== RBR-type E3 ubiquitin transferase (ARIH1), Gallus gallus [A0A1D5PH50] ==

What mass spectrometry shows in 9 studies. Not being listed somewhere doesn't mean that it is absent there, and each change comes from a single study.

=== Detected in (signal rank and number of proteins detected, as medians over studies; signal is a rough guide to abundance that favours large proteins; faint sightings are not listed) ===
* bursa of Fabricius (Gallus gallus with Reticuloendotheliosis virus): rank 630 of 5600 (1 study)
* midbrain: rank 1100 of 5800 (1 study)
* breast muscle: rank 700 of 1300 (1 study)
* brain: rank 1600 of 6300 (1 study)
* DT40 cells: rank 1600 of 5100 (2 studies, 1300 to 2000)
* embryonic fibroblasts: rank 1200 of 2300 (1 study)
* chondrogenic micromass culture: rank 2300 of 5900 (1 study)
* liver: rank 2800 of 5300 (1 study)

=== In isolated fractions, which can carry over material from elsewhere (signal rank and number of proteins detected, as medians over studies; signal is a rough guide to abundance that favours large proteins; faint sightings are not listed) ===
* DT40 cells, chromatin: rank 930 of 5700 (1 study)

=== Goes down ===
* chondrogenic micromass cultures from chicken embryonic limb bud chondroprogenitor cells | day 15 vs day 1 of chondrogenic culture | 2.7x (n=3)
* chondrogenic micromass cultures from chicken embryonic limb bud chondroprogenitor cells | day 6 vs day 1 of chondrogenic culture | 2.1x (n=3)